## Heptadecanoic acid

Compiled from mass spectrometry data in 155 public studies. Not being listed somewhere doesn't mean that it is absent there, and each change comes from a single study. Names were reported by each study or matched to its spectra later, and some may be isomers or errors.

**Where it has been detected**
blood plasma (Homo sapiens)	20 studies
blood serum (Homo sapiens)	15 studies
blood serum (Mus musculus)	12 studies
liver (Mus musculus)	9 studies
blood plasma (Mus musculus)	8 studies
cultured cells (Escherichia coli)	4 studies
blood (Homo sapiens)	4 studies
cerebrospinal fluid (Homo sapiens)	3 studies
saliva (Homo sapiens)	3 studies
urine (Homo sapiens)	3 studies
feces (Homo sapiens)	3 studies
heart (Mus musculus)	3 studies
PC-3 cells (Homo sapiens)	2 studies
feces (Mus musculus)	2 studies
kidney (Mus musculus)	2 studies
bone marrow-derived macrophages (Mus musculus)	2 studies
skeletal muscle (Mus musculus)	2 studies
cecal contents (Mus musculus)	2 studies
cultured cells (Saccharomyces cerevisiae)	2 studies
cultured cells (Acinetobacter johnsonii)	1 study
cultured cells (Acinetobacter radioresistens)	1 study
eggs (Aedes albopictus)	1 study
bulb (Allium sativum)	1 study
inflorescence (Arabidopsis thaliana)	1 study
leaf (Arabidopsis thaliana)	1 study
root (Arabidopsis thaliana)	1 study
cultured cells (Beauveria bassiana)	1 study
blood serum (Bos indicus)	1 study
skeletal muscle (Bos taurus)	1 study
blood plasma (Bos taurus)	1 study
uterine fluid (Bos taurus)	1 study
cultured cells (Breviolum minutum)	1 study
duodenum (Canis lupus familiaris)	1 study
ileum (Canis lupus familiaris)	1 study
colon (Canis lupus familiaris)	1 study
rectum (Canis lupus familiaris)	1 study
whole larvae (Centroptilum triangulifer)	1 study
cultured cells (Chlamydomonas reinhardtii)	1 study
whole body (Drosophila melanogaster)	1 study
whole body (Drosophila pseudoobscura)	1 study
whole body (Drosophila sechellia)	1 study
whole body (Drosophila simulans)	1 study
feces (Felis catus)	1 study
fruit (Fragaria x ananassa)	1 study
pancreas (Homo sapiens)	1 study
breast (Homo sapiens)	1 study
armpit skin surface (Homo sapiens)	1 study
keratinocytes (Homo sapiens)	1 study
melanoma cells (Homo sapiens)	1 study
sputum (Homo sapiens)	1 study
pancreatic cyst fluid (Homo sapiens)	1 study
fibroblasts (Homo sapiens)	1 study
BeWo cells (Homo sapiens)	1 study
pluripotent stem cells (Homo sapiens)	1 study
induced neurons (Homo sapiens)	1 study
muscle (Homo sapiens)	1 study
cord blood plasma (Homo sapiens)	1 study
K562 cells (Homo sapiens)	1 study
breast milk (Homo sapiens)	1 study
liver (Homo sapiens)	1 study
thyroid (Homo sapiens)	1 study
hPSC-derived Schwann cells (Homo sapiens)	1 study
amniotic fluid (Homo sapiens)	1 study
cerebellum (Homo sapiens)	1 study
inferior temporal gyrus (Homo sapiens)	1 study
colorectal cancer cells (Homo sapiens)	1 study
rectal tumor (Homo sapiens)	1 study
U2OS cells (Homo sapiens)	1 study
HEK293 cells (Homo sapiens)	1 study
HEK293T cells (Homo sapiens)	1 study
clear cell renal cell carcinoma (Homo sapiens)	1 study
kidney (Homo sapiens)	1 study
MDA-MB-231 cells (Homo sapiens)	1 study
leaf (Lactuca sativa)	1 study
blood plasma (Macaca mulatta)	1 study
fruit (Malus domestica)	1 study
brain (Mesocricetus auratus)	1 study
juvenile (Metacarcinus magister)	1 study
cultured cells (Microchloropsis gaditana)	1 study
blood plasma (Mirounga angustirostris)	1 study
intestine (Mus musculus)	1 study
lung (Mus musculus)	1 study
NIH-3T3 cells (Mus musculus)	1 study
glioblastoma neurospheres (Mus musculus)	1 study
placenta (Mus musculus)	1 study
blood serum (Mus musculus with Pseudomonas aeruginosa)	1 study
kidney cortex (Mus musculus)	1 study
CD8+ T cells (Mus musculus)	1 study
small intestine contents (Mus musculus)	1 study
cecal contents (Mus musculus with Clostridium sporogenes)	1 study
feces (Mus musculus with Clostridium sporogenes)	1 study
urine (Mus musculus)	1 study
cecal contents (Mus musculus with Bacteroides thetaiotaomicron with Clostridium sporogenes with Escherichia coli)	1 study
cecal contents (Mus musculus with Bacteroides thetaiotaomicron with Clostridium sporogenes with Escherichia coli with Clostridioides difficile)	1 study
blood serum (Mus musculus with Bacteroides thetaiotaomicron with Collinsella aerofaciens with Eubacterium rectale with Parabacteroides distasonis with Edwardsiella tarda)	1 study
blood serum (Mus musculus with Bacteroides thetaiotaomicron with Collinsella aerofaciens with Eubacterium rectale with Parabacteroides distasonis with Edwardsiella tarda with Clostridium sporogenes)	1 study
blood serum (Mus musculus with Bacteroides thetaiotaomicron)	1 study
blood serum (Mus musculus with Clostridium sporogenes)	1 study
brain (Mus musculus)	1 study
heart ventricle (Mus musculus)	1 study
subcutaneous adipose tissue (Mus musculus)	1 study
small intestine (Mus musculus)	1 study
extraocular muscle (Mus musculus)	1 study
quadriceps muscle (Mus musculus)	1 study
cecal contents (Mus musculus with Tritrichomonas musculis)	1 study
cecum (Mus musculus)	1 study
cecum (Mus musculus with Tritrichomonas musculis)	1 study
blood serum (Mus musculus with Tritrichomonas musculis)	1 study
MPNST cell lines (Mus musculus)	1 study
leaf (Ocimum basilicum)	1 study
whole plant (Oryza sativa)	1 study
leaf (Panicum maximum)	1 study
fruit (Prunus armeniaca)	1 study
duodenum (Rattus norvegicus)	1 study
ileum (Rattus norvegicus)	1 study
placenta (Rattus norvegicus)	1 study
amniotic fluid (Rattus norvegicus)	1 study
heart (Rattus norvegicus)	1 study
liver (Rattus norvegicus)	1 study
blood serum (Rattus norvegicus)	1 study
esophageal epithelium (Rattus norvegicus)	1 study
cultured cells (Salmonella enterica)	1 study
fruit (Solanum lycopersicum)	1 study
cultured cells (Staphylococcus aureus)	1 study
feces (Sus scrofa)	1 study
feces (Sus scrofa with Escherichia coli)	1 study
cultured cells (Symbiodinium microadriaticum)	1 study
blood plasma (Tamiasciurus hudsonicus)	1 study
wine (Vitis vinifera)	1 study
feces (microbial community with Homo sapiens)	1 study
feces (microbial community with Canis lupus familiaris)	1 study

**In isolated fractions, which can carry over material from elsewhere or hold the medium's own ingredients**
skeletal muscle, mitochondrial matrix (Mus musculus)	2 studies
skeletal muscle, extramitochondrial buffer (Mus musculus)	2 studies
cultured cells, culture medium (Acinetobacter johnsonii)	1 study
cultured cells, culture medium (Acinetobacter radioresistens)	1 study
leaf, apoplastic fluid (Arabidopsis thaliana)	1 study
cultured cells, culture medium (Escherichia coli)	1 study
BeWo cells, culture medium (Homo sapiens)	1 study
skeletal muscle, mitochondria (Mus musculus)	1 study
reactor water, culture medium (microbial community)	1 study

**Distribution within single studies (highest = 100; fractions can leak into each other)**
Canis lupus familiaris: ileum 100, colon 38, rectum 29, duodenum 25

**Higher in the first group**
serum of male student race walkers | immediately after race walking vs before exercise | 1.8-fold (n=19)
serum of male student race-walking athletes | immediately after race walk vs before race walk | 2.4-fold (n=19)
bone marrow-derived macrophages from mice | LPS + IFN-gamma (18 h) vs untreated, in wild-type cells | 1.6-fold (n=4)
bone marrow-derived macrophages from mice | LPS + IFN-gamma (18 h) vs untreated, in Hif1a knockout cells | 1.8-fold (n=4)
cecal contents of male 129S1 mice fed a high-fat diet vs cecal contents of male C57BL/6J mice fed a high-fat diet | 129S1 vs C57BL/6J | 1.7-fold (n=6)
cecal contents of male 129S6 mice fed a high-fat diet vs cecal contents of male C57BL/6J mice fed a high-fat diet | 129S6 vs C57BL/6J | 1.8-fold (n=6)

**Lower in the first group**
armpit skin surface secretions collected on cotton balls from adult volunteers | antiperspirant (day 1) vs no product | 2.4-fold (n=14)
blood plasma of fasting northern elephant seals | 30 min vs 0 min of insulin infusion, early fasting | 2.1-fold (n=5)
blood plasma of fasting northern elephant seals | 60 min vs 0 min of insulin infusion, late fasting | 2.7-fold (n=4)
Salmonella enterica serovar Typhimurium cells grown in M9 minimal medium | ridA knockout vs wild type | 1.6-fold (n=6)
cells of Staphylococcus aureus hVISA strain MM66 | VISA mutant 2 vs parent strain MM66 | 2-fold (n=3)
cells of Staphylococcus aureus hVISA strain MM66 | VISA mutant 3 vs parent strain MM66 | 1.6-fold (n=3)

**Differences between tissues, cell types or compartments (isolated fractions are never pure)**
intestinal contents of healthy adult dogs | ileum vs duodenum | 3-fold higher (n=6)